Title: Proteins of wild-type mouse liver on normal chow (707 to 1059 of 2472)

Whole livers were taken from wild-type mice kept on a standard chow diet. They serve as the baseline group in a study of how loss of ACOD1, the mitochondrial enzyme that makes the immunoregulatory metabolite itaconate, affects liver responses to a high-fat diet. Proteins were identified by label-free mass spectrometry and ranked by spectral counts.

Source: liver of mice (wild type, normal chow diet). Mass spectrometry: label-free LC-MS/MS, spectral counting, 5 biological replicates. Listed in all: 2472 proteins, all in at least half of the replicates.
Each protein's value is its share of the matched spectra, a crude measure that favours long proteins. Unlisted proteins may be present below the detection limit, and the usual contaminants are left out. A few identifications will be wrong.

707. Glod4 – Glyoxalase domain-containing protein 4	0.033%
708. Tecr – Very-long-chain enoyl-CoA reductase	0.033%
709. Rpl8 – Large ribosomal subunit protein uL2	0.033%
710. Atl3 – Atlastin-3	0.033%
711. Ncln – BOS complex subunit NCLN	0.033%
712. Mecr – Enoyl-[acyl-carrier-protein] reductase, mitochondrial	0.033%
713. Ca2 – Carbonic anhydrase 2	0.033%
714. Ahsa1 – Activator of 90 kDa heat shock protein ATPase homolog 1	0.033%
715. Arcn1 – Coatomer subunit delta	0.033%
716. Grhpr – Glyoxylate reductase/hydroxypyruvate reductase	0.033%
717. Ap2b1 – AP-2 complex subunit beta	0.033%
718. Septin9 – Septin-9	0.033%
719. Rab10 – Ras-related protein Rab-10	0.033%
720. Sacm1l – Phosphatidylinositol-3-phosphatase SAC1	0.033%
721. Sdhc – Succinate dehydrogenase cytochrome b560 subunit, mitochondrial	0.033%
722. Dhcr24 – Delta(24)-sterol reductase	0.033%
723. Eif3a – Eukaryotic translation initiation factor 3 subunit A	0.033%
724. Tgm2 – Protein-glutamine gamma-glutamyltransferase 2	0.032%
725. Slc25a42 – Mitochondrial coenzyme A transporter SLC25A42	0.032%
726. Ptges2 – Prostaglandin E synthase 2	0.032%
727. Rab14 – Ras-related protein Rab-14	0.032%
728. Vapa – Vesicle-associated membrane protein-associated protein A	0.032%
729. Cul1 – Cullin-1	0.032%
730. Xylb – Xylulose kinase	0.032%
731. Lars1 – Leucine--tRNA ligase, cytoplasmic	0.032%
732. Nsfl1c – NSFL1 cofactor p47	0.032%
733. Dcxr – L-xylulose reductase	0.032%
734. Rbp1 – Retinol-binding protein 1	0.032%
735. Psmc3 – 26S proteasome regulatory subunit 6A	0.032%
736. Idh3a – Isocitrate dehydrogenase [NAD] subunit alpha, mitochondrial	0.032%
737. Dglucy – D-glutamate cyclase, mitochondrial	0.032%
738. Rps17 – Small ribosomal subunit protein eS17	0.032%
739. Nqo2 – Ribosyldihydronicotinamide dehydrogenase [quinone]	0.031%
740. Lactb2 – Endoribonuclease LACTB2	0.031%
741. Gc – Vitamin D-binding protein	0.031%
742. Gdi1 – Rab GDP dissociation inhibitor alpha	0.031%
743. Syncrip – Heterogeneous nuclear ribonucleoprotein Q	0.031%
744. Acot12 – Acetyl-coenzyme A thioesterase	0.031%
745. Erp44 – Endoplasmic reticulum resident protein 44	0.031%
746. Macroh2a1 – Core histone macro-H2A.1	0.031%
747. Serpinh1 – Serpin H1	0.031%
748. Zmpste24 – CAAX prenyl protease 1 homolog	0.031%
749. Hao1 – 2-Hydroxyacid oxidase 1	0.031%
750. Srp54 – Signal recognition particle subunit SRP54	0.031%
751. Decr2 – Peroxisomal 2,4-dienoyl-CoA reductase [(3E)-enoyl-CoA-producing]	0.031%
752. Iars2 – Isoleucine--tRNA ligase, mitochondrial	0.031%
753. Sec61a1 – Protein transport protein Sec61 subunit alpha isoform 1	0.031%
754. Picalm – Phosphatidylinositol-binding clathrin assembly protein	0.031%
755. Prpsap1 – Phosphoribosyl pyrophosphate synthase-associated protein 1	0.031%
756. Dhx9 – ATP-dependent RNA helicase A	0.031%
757. Mars1 – Methionine--tRNA ligase, cytoplasmic	0.031%
758. Gphn – Gephyrin	0.031%
759. Iars1 – Isoleucine--tRNA ligase, cytoplasmic	0.031%
760. Ipo7 – Importin-7	0.031%
761. Rtcb – RNA-splicing ligase RtcB homolog	0.031%
762. Hdhd3 – Haloacid dehalogenase-like hydrolase domain-containing protein 3	0.031%
763. Epb41 – Protein 4.1	0.031%
764. Ufl1 – E3 UFM1-protein ligase 1	0.031%
765. Usp5 – Ubiquitin carboxyl-terminal hydrolase 5	0.031%
766. Caprin1 – Caprin-1	0.03%
767. Asah1 – Acid ceramidase	0.03%
768. Stt3b – Dolichyl-diphosphooligosaccharide--protein glycosyltransferase subunit STT3B	0.03%
769. Rpl10a – Large ribosomal subunit protein uL1	0.03%
770. Gne – Bifunctional UDP-N-acetylglucosamine 2-epimerase/N-acetylmannosamine kinase	0.03%
771. Tpm1 – Tropomyosin alpha-1 chain	0.03%
772. Bpnt1 – 3'(2'),5'-bisphosphate nucleotidase 1	0.03%
773. Gstm7 – Glutathione S-transferase Mu 7	0.03%
774. Pcyox1 – Prenylcysteine oxidase 1	0.03%
775. Galm – Galactose mutarotase	0.03%
776. Atad3 – ATPase family AAA domain-containing protein 3	0.03%
777. Ak4 – Adenylate kinase 4, mitochondrial	0.03%
778. Rpl5 – Large ribosomal subunit protein uL18	0.03%
779. Pfkl – ATP-dependent 6-phosphofructokinase, liver type	0.03%
780. Naga – Alpha-N-acetylgalactosaminidase	0.03%
781. Ddah1 – N(G),N(G)-dimethylarginine dimethylaminohydrolase 1	0.03%
782. Vwa5a – von Willebrand factor A domain-containing protein 5A	0.03%
783. Ybx1 – Y-box-binding protein 1	0.03%
784. Prpf8 – Pre-mRNA-processing-splicing factor 8	0.03%
785. Fbl – rRNA 2'-O-methyltransferase fibrillarin	0.03%
786. Plpbp – Pyridoxal phosphate homeostasis protein	0.029%
787. Psmc5 – 26S proteasome regulatory subunit 8	0.029%
788. Ndufb8 – NADH dehydrogenase [ubiquinone] 1 beta subcomplex subunit 8, mitochondrial	0.029%
789. Gck – Hexokinase-4	0.029%
790. Ptrh2 – Peptidyl-tRNA hydrolase 2, mitochondrial	0.029%
791. Eif3e – Eukaryotic translation initiation factor 3 subunit E	0.029%
792. Vdac2 – Non-selective voltage-gated ion channel VDAC2	0.029%
793. RTRAF – RNA transcription, translation and transport factor protein	0.029%
794. Cisd1 – CDGSH iron-sulfur domain-containing protein 1	0.029%
795. Dnpep – Aspartyl aminopeptidase	0.029%
796. Ndufa13 – NADH dehydrogenase [ubiquinone] 1 alpha subcomplex subunit 13	0.029%
797. Srp68 – Signal recognition particle subunit SRP68	0.029%
798. Psma5 – Proteasome subunit alpha type-5	0.029%
799. Pgls – 6-phosphogluconolactonase	0.029%
800. Naca – Nascent polypeptide-associated complex subunit alpha, muscle-specific form	0.029%
801. Cyp2c54 – Cytochrome P450 2C54	0.029%
802. Rps2 – Small ribosomal subunit protein uS5	0.029%
803. Aadat – Kynurenine/alpha-aminoadipate aminotransferase, mitochondrial	0.029%
804. Urah – 5-hydroxyisourate hydrolase	0.029%
805. Dkc1 – H/ACA ribonucleoprotein complex subunit DKC1	0.028%
806. Ywhab – 14-3-3 protein beta/alpha	0.028%
807. Gaa – Lysosomal alpha-glucosidase	0.028%
808. Pdha1 – Pyruvate dehydrogenase E1 component subunit alpha, somatic form, mitochondrial	0.028%
809. Sfxn1 – Sideroflexin-1	0.028%
810. Rnh1 – Ribonuclease inhibitor	0.028%
811. Arl8b – ADP-ribosylation factor-like protein 8B	0.028%
812. Eci2 – Enoyl-CoA delta isomerase 2	0.028%
813. Itih2 – Inter-alpha-trypsin inhibitor heavy chain H2	0.028%
814. Sgpl1 – Sphingosine-1-phosphate lyase 1	0.028%
815. Nipsnap3b – Protein NipSnap homolog 3B	0.028%
816. Eefsec – Selenocysteine-specific elongation factor	0.028%
817. Uqcrfs1 – Cytochrome b-c1 complex subunit Rieske, mitochondrial	0.028%
818. Arhgdia – Rho GDP-dissociation inhibitor 1	0.028%
819. Lactb – Serine beta-lactamase-like protein LACTB, mitochondrial	0.028%
820. Samhd1 – Deoxynucleoside triphosphate triphosphohydrolase SAMHD1	0.028%
821. Ccdc47 – PAT complex subunit CCDC47	0.028%
822. Pfn1 – Profilin-1	0.028%
823. Scarb2 – Lysosome membrane protein 2	0.028%
824. Ugt1a9 – UDP-glucuronosyltransferase 1A9	0.027%, seen in 4 of 5
825. Ecpas – Proteasome adapter and scaffold protein ECM29	0.027%
826. Ugt2a2 – UDP-glucuronosyltransferase 2A2	0.027%, seen in 4 of 5
827. Ddx1 – ATP-dependent RNA helicase DDX1	0.027%
828. Bckdhb – 2-oxoisovalerate dehydrogenase subunit beta, mitochondrial	0.027%
829. Dlst – Dihydrolipoyllysine-residue succinyltransferase component of 2-oxoglutarate dehydrogenase complex, mitochondrial	0.027%, seen in 4 of 5
830. Slc25a15 – Mitochondrial ornithine transporter 1	0.027%
831. Ido2 – Indoleamine 2,3-dioxygenase 2	0.027%
832. Pxmp2 – Peroxisomal membrane protein 2	0.027%
833. Kyat1 – Kynurenine--oxoglutarate transaminase 1	0.027%
834. Echdc3 – Enoyl-CoA hydratase domain-containing protein 3, mitochondrial	0.027%
835. Cryzl2 – Quinone oxidoreductase-like protein 2	0.027%
836. Upf1 – Regulator of nonsense transcripts 1	0.027%
837. Tpt1 – Translationally-controlled tumor protein	0.027%
838. Sec22b – Vesicle-trafficking protein SEC22b	0.027%
839. Nmt1 – Glycylpeptide N-tetradecanoyltransferase 1	0.027%
840. Apmap – Adipocyte plasma membrane-associated protein	0.027%
841. Poldip2 – Polymerase delta-interacting protein 2	0.026%
842. Memo1 – Protein MEMO1	0.026%
843. Abcf1 – ATP-binding cassette sub-family F member 1	0.026%
844. Txndc5 – Thioredoxin domain-containing protein 5	0.026%
845. Sfpq – Splicing factor, proline- and glutamine-rich	0.026%
846. Gpt2 – Alanine aminotransferase 2	0.026%
847. Hykk – Hydroxylysine kinase	0.026%
848. Txnl1 – Thioredoxin-like protein 1	0.026%
849. Hnrnpm – Heterogeneous nuclear ribonucleoprotein M	0.026%
850. Aldoa – Fructose-bisphosphate aldolase A	0.026%
851. Mtnd4 – NADH-ubiquinone oxidoreductase chain 4	0.026%
852. Cfl2 – Cofilin-2	0.026%
853. Emc1 – ER membrane protein complex subunit 1	0.026%
854. Sugct – Succinyl-CoA:glutarate CoA-transferase	0.026%
855. Hnrnpf – Heterogeneous nuclear ribonucleoprotein F	0.026%
856. Cse1l – Exportin-2	0.026%
857. Nudt12 – NAD-capped RNA hydrolase NUDT12	0.026%
858. Rpl7a – Large ribosomal subunit protein eL8	0.026%
859. Dstn – Destrin	0.026%
860. Arl1 – ADP-ribosylation factor-like protein 1	0.026%
861. Sf3b1 – Splicing factor 3B subunit 1	0.026%
862. Mrc1 – Macrophage mannose receptor 1	0.026%
863. Serping1 – Plasma protease C1 inhibitor	0.026%
864. Ndufv2 – NADH dehydrogenase [ubiquinone] flavoprotein 2, mitochondrial	0.026%
865. Fkbp3 – Peptidyl-prolyl cis-trans isomerase FKBP3	0.025%
866. Cct8 – T-complex protein 1 subunit theta	0.025%
867. Ppp1r7 – Protein phosphatase 1 regulatory subunit 7	0.025%
868. Tomm70 – Mitochondrial import receptor subunit TOM70	0.025%
869. Hnrnpu – Heterogeneous nuclear ribonucleoprotein U	0.025%
870. Stt3a – Dolichyl-diphosphooligosaccharide--protein glycosyltransferase subunit STT3A	0.025%
871. Gk – Glycerol kinase	0.025%
872. Nap1l1 – Nucleosome assembly protein 1-like 1	0.025%
873. Stoml2 – Stomatin-like protein 2, mitochondrial	0.025%
874. Rps6 – Small ribosomal subunit protein eS6	0.025%
875. Ndufa11 – NADH dehydrogenase [ubiquinone] 1 alpha subcomplex subunit 11	0.025%
876. Pkm – Pyruvate kinase PKM	0.025%
877. Rps18 – Small ribosomal subunit protein uS13	0.025%
878. Grpel1 – GrpE protein homolog 1, mitochondrial	0.025%
879. Pafah2 – Platelet-activating factor acetylhydrolase 2, cytoplasmic	0.025%
880. Tuba1b – Tubulin alpha-1B chain	0.025%, seen in 4 of 5
881. Acbd5 – Acyl-CoA-binding domain-containing protein 5	0.025%
882. Eif2s2 – Eukaryotic translation initiation factor 2 subunit 2	0.025%
883. Adhfe1 – Hydroxyacid-oxoacid transhydrogenase, mitochondrial	0.025%
884. Osbp – Oxysterol-binding protein 1	0.025%
885. Slc4a1 – Band 3 anion transport protein	0.025%
886. Ndufb9 – NADH dehydrogenase [ubiquinone] 1 beta subcomplex subunit 9	0.025%
887. Gmppa – Mannose-1-phosphate guanylyltransferase regulatory subunit alpha	0.025%
888. Psma4 – Proteasome subunit alpha type-4	0.025%
889. Dhrs4 – Dehydrogenase/reductase SDR family member 4	0.024%
890. Psmb4 – Proteasome subunit beta type-4	0.024%
891. Dhx15 – ATP-dependent RNA helicase DHX15	0.024%
892. Rab1a – Ras-related protein Rab-1A	0.024%
893. Prdx3 – Thioredoxin-dependent peroxide reductase, mitochondrial	0.024%
894. Usp14 – Ubiquitin carboxyl-terminal hydrolase 14	0.024%
895. Timm50 – Mitochondrial import inner membrane translocase subunit TIM50	0.024%
896. Gusb – Beta-glucuronidase	0.024%
897. Rmdn3 – Regulator of microtubule dynamics protein 3	0.024%
898. Scrn3 – Secernin-3	0.024%
899. Fabp2 – Fatty acid-binding protein, intestinal	0.024%
900. Csnk2a1 – Casein kinase II subunit alpha	0.024%
901. Vapb – Vesicle-associated membrane protein-associated protein B	0.024%
902. Mlycd – Malonyl-CoA decarboxylase, mitochondrial	0.024%
903. Pdlim5 – PDZ and LIM domain protein 5	0.024%
904. Retsat – All-trans-retinol 13,14-reductase	0.024%
905. Scd1 – Acyl-CoA desaturase 1	0.024%
906. Chchd3 – MICOS complex subunit Mic19	0.024%
907. Ppm1a – Protein phosphatase 1A	0.024%
908. Rad23b – UV excision repair protein RAD23 homolog B	0.024%
909. Cobll1 – Cordon-bleu protein-like 1	0.024%
910. Ces1e – Carboxylesterase 1E	0.024%
911. Lhpp – Phospholysine phosphohistidine inorganic pyrophosphate phosphatase	0.024%
912. Nsdhl – Sterol-4-alpha-carboxylate 3-dehydrogenase, decarboxylating	0.024%
913. Clpx – ATP-dependent clpX-like chaperone, mitochondrial	0.024%
914. Ipo5 – Importin-5	0.024%
915. Ttc39c – Tetratricopeptide repeat protein 39C	0.024%
916. Gfus – GDP-L-fucose synthase	0.024%
917. Txnrd1 – Thioredoxin reductase 1, cytoplasmic	0.024%
918. Ethe1 – Persulfide dioxygenase ETHE1, mitochondrial	0.024%
919. Hacd3 – Very-long-chain (3R)-3-hydroxyacyl-CoA dehydratase 3	0.024%
920. Rab5c – Ras-related protein Rab-5C	0.023%
921. Prps1 – Ribose-phosphate pyrophosphokinase 1	0.023%, seen in 4 of 5
922. Cops7a – COP9 signalosome complex subunit 7a	0.023%
923. H2ac20 – Histone H2A type 2-C	0.023%, seen in 4 of 5
924. Cyp2a4 – Cytochrome P450 2A4	0.023%, seen in 3 of 5
925. Itih1 – Inter-alpha-trypsin inhibitor heavy chain H1	0.023%
926. Fads2 – Acyl-CoA 6-desaturase	0.023%
927. Abca6 – ATP-binding cassette sub-family A member 6	0.023%
928. Lmnb1 – Lamin-B1	0.023%
929. Serpinb6 – Serpin B6	0.023%
930. Asna1	0.023%
931. Ssb – Lupus La protein homolog	0.023%
932. Tardbp – TAR DNA-binding protein 43	0.023%
933. Septin7 – Septin-7	0.023%
934. Gart – Trifunctional purine biosynthetic protein adenosine-3	0.023%
935. Ywhag – 14-3-3 protein gamma	0.023%
936. Paics – Bifunctional phosphoribosylaminoimidazole carboxylase/phosphoribosylaminoimidazole succinocarboxamide synthetase	0.023%
937. Mia2 – Melanoma inhibitory activity protein 2	0.023%
938. Btf3l4 – Transcription factor BTF3 homolog 4	0.023%
939. Cox5a – Cytochrome c oxidase subunit 5A, mitochondrial	0.023%
940. Hspa1a – Heat shock 70 kDa protein 1A	0.023%
941. Hmbs – Porphobilinogen deaminase	0.023%
942. Nsf – Vesicle-fusing ATPase	0.023%
943. Pdhb – Pyruvate dehydrogenase E1 component subunit beta, mitochondrial	0.023%
944. Actr1b – Beta-centractin	0.023%
945. Echdc1 – Ethylmalonyl-CoA decarboxylase	0.022%
946. Shpk – Sedoheptulokinase	0.022%
947. Galt – Galactose-1-phosphate uridylyltransferase	0.022%
948. Eif3d – Eukaryotic translation initiation factor 3 subunit D	0.022%
949. Gale – UDP-glucose 4-epimerase	0.022%
950. Tpp1 – Tripeptidyl-peptidase 1	0.022%
951. Hsd17b8 – (3R)-3-hydroxyacyl-CoA dehydrogenase	0.022%
952. Ap1m1 – AP-1 complex subunit mu-1	0.022%
953. Lmf2 – Lipase maturation factor 2	0.022%, seen in 4 of 5
954. Prkag1 – 5'-AMP-activated protein kinase subunit gamma-1	0.022%
955. Flna – Filamin-A	0.022%
956. Acsf3 – Malonate--CoA ligase ACSF3, mitochondrial	0.022%
957. Stbd1 – Starch-binding domain-containing protein 1	0.022%
958. Srprb – Signal recognition particle receptor subunit beta	0.022%
959. Iyd – Iodotyrosine deiodinase 1	0.022%
960. Prpf19 – Pre-mRNA-processing factor 19	0.022%
961. Atp5mf – ATP synthase F(0) complex subunit f, mitochondrial	0.022%
962. Arpc1b – Actin-related protein 2/3 complex subunit 1B	0.022%
963. Ddx39b – Spliceosome RNA helicase Ddx39b	0.022%
964. Kars1 – Lysine--tRNA ligase	0.022%
965. Cars1 – Cysteine--tRNA ligase, cytoplasmic	0.022%
966. Dnm2 – Dynamin-2	0.022%
967. Capzb – F-actin-capping protein subunit beta	0.022%
968. Mtx1 – Metaxin-1	0.022%
969. Sel1l – Protein sel-1 homolog 1	0.022%
970. Ola1 – Obg-like ATPase 1	0.022%
971. Psma3 – Proteasome subunit alpha type-3	0.022%
972. Npepps – Puromycin-sensitive aminopeptidase	0.022%
973. Septin2 – Septin-2	0.022%
974. Gstm3 – Glutathione S-transferase Mu 3	0.022%
975. Pecr – Peroxisomal trans-2-enoyl-CoA reductase	0.022%
976. Psmc2 – 26S proteasome regulatory subunit 7	0.022%
977. Ociad1 – OCIA domain-containing protein 1	0.022%
978. Pitrm1 – Presequence protease, mitochondrial	0.021%
979. Cops2 – COP9 signalosome complex subunit 2	0.021%
980. Tbl2 – Transducin beta-like protein 2	0.021%
981. Slc25a12 – Calcium-binding mitochondrial carrier protein Aralar1	0.021%
982. Rps19 – Small ribosomal subunit protein eS19	0.021%
983. Diaph1 – Protein diaphanous homolog 1	0.021%
984. Eef1b – Elongation factor 1-beta	0.021%
985. Strap – Serine-threonine kinase receptor-associated protein	0.021%
986. Atp5md – ATP synthase membrane subunit DAPIT, mitochondrial	0.021%
987. Mtap – S-methyl-5'-thioadenosine phosphorylase	0.021%
988. Ubxn1 – UBX domain-containing protein 1	0.021%
989. Pura – Transcriptional activator protein Pur-alpha	0.021%
990. Eif3h – Eukaryotic translation initiation factor 3 subunit H	0.021%
991. Stat1 – Signal transducer and activator of transcription 1	0.021%
992. Abhd11 – sn-1-specific diacylglycerol lipase ABHD11	0.021%
993. Calu – Calumenin	0.021%
994. As3mt – Arsenite methyltransferase	0.021%
995. Rpl23a – Large ribosomal subunit protein uL23	0.021%
996. C1qbp – Complement component 1 Q subcomponent-binding protein, mitochondrial	0.021%
997. Pitpna – Phosphatidylinositol transfer protein alpha isoform	0.021%
998. Hnrnpa1 – Heterogeneous nuclear ribonucleoprotein A1	0.021%
999. Mrps9 – Small ribosomal subunit protein uS9m	0.021%
1000. Cers2 – Ceramide synthase 2	0.021%
1001. Nop56 – Nucleolar protein 56	0.021%
1002. Twf1 – Twinfilin-1	0.021%
1003. Rtn4ip1 – NAD(P)H oxidoreductase RTN4IP1, mitochondrial	0.021%
1004. Acp5 – Tartrate-resistant acid phosphatase type 5	0.021%
1005. Gps1 – COP9 signalosome complex subunit 1	0.021%
1006. Parp9 – Protein mono-ADP-ribosyltransferase PARP9	0.021%
1007. Cyp4v2 – Cytochrome P450 4V2	0.021%
1008. Ndufa5 – NADH dehydrogenase [ubiquinone] 1 alpha subcomplex subunit 5	0.021%
1009. Hsd17b11 – Estradiol 17-beta-dehydrogenase 11	0.021%
1010. Hpx – Hemopexin	0.02%
1011. Cdc42 – Cell division control protein 42 homolog	0.02%
1012. Ctsb – Cathepsin B	0.02%
1013. Rps5 – Small ribosomal subunit protein uS7	0.02%
1014. Myl6 – Myosin light polypeptide 6	0.02%
1015. Hprt1 – Hypoxanthine-guanine phosphoribosyltransferase	0.02%
1016. Rab2a – Ras-related protein Rab-2A	0.02%
1017. Srrt – Serrate RNA effector molecule homolog	0.02%
1018. Rab1b – Ras-related protein Rab-1B	0.02%
1019. Psmb5 – Proteasome subunit beta type-5	0.02%
1020. Napa – Alpha-soluble NSF attachment protein	0.02%
1021. Lmnb2 – Lamin-B2	0.02%
1022. Usp4 – Ubiquitin carboxyl-terminal hydrolase 4	0.02%
1023. Fn1 – Fibronectin	0.02%
1024. Spcs2 – Signal peptidase complex subunit 2	0.02%
1025. Mavs – Mitochondrial antiviral-signaling protein	0.02%
1026. Tspo – Translocator protein	0.02%
1027. Lrpap1 – Alpha-2-macroglobulin receptor-associated protein	0.02%
1028. Myo1c – Unconventional myosin-Ic	0.02%
1029. Fahd2 – Fumarylacetoacetate hydrolase domain-containing protein 2A	0.02%
1030. Gnas – Guanine nucleotide-binding protein G(s) subunit alpha isoforms XLas	0.02%
1031. Ece1 – Endothelin-converting enzyme 1	0.02%
1032. Aox1 – Aldehyde oxidase 1	0.02%
1033. Ppid – Peptidyl-prolyl cis-trans isomerase D	0.02%
1034. Dbi – Acyl-CoA-binding protein	0.02%
1035. Srsf3 – Serine/arginine-rich splicing factor 3	0.02%
1036. Galk1 – Galactokinase	0.02%
1037. Mlec – Malectin	0.02%
1038. Rap1b – Ras-related protein Rap-1b	0.02%
1039. Cfl1 – Cofilin-1	0.02%
1040. Snx2 – Sorting nexin-2	0.02%
1041. Cul4a – Cullin-4A	0.02%
1042. Tfr2 – Transferrin receptor protein 2	0.02%
1043. Ca1 – Carbonic anhydrase 1	0.019%
1044. Rpl22 – Large ribosomal subunit protein eL22	0.019%
1045. Pitpnb – Phosphatidylinositol transfer protein beta isoform	0.019%
1046. Cpne3 – Copine-3	0.019%
1047. Ttll12 – Tubulin--tyrosine ligase-like protein 12	0.019%
1048. Eea1 – Early endosome antigen 1	0.019%
1049. Dpysl2 – Dihydropyrimidinase-related protein 2	0.019%
1050. Nfs1 – Cysteine desulfurase	0.019%
1051. Agpat3 – 1-acyl-sn-glycerol-3-phosphate acyltransferase gamma	0.019%
1052. Surf4 – Surfeit locus protein 4	0.019%
1053. Eef1a2 – Elongation factor 1-alpha 2	0.019%, seen in 3 of 5
1054. Aqp1 – Aquaporin-1	0.019%
1055. Rnpep – Aminopeptidase B	0.019%
1056. Stom – Stomatin	0.019%
1057. Ctsd – Cathepsin D	0.019%
1058. Myo6 – Unconventional myosin-VI	0.019%
1059. Vps13c – Intermembrane lipid transfer protein VPS13C	0.019%